**PDZ domain-containing protein (AHNAK2) in Gallus gallus**

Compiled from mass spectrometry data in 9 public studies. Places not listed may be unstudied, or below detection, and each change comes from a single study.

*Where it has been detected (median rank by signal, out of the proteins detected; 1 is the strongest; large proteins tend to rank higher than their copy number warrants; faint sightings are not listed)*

* bursa of Fabricius (Gallus gallus with Reticuloendotheliosis virus)  #180 of 5600 (1 study)
* skeletal muscle  #420 of 1000 (1 study)
* embryonic fibroblasts  #980 of 2300 (1 study)
* chondrogenic micromass culture  #2300 of 5900 (1 study)
* liver  #2500 of 5300 (1 study)
* brain  #2900 of 6300 (1 study)
* midbrain  #3300 of 5800 (1 study)

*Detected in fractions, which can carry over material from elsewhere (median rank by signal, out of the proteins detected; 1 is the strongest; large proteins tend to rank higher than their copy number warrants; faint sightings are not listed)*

* pectoralis major muscle, sarcoplasmic reticulum  #150 of 1700 (1 study)

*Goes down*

* day 15 vs day 1 of chondrogenic culture [chondrogenic micromass cultures from chicken embryonic limb bud chondroprogenitor cells]: 2.3× (n=3)

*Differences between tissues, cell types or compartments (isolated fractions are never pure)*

* migrasomes (collagen) vs cell body [Gallus gallus embryo cells]: 2× higher (n=3)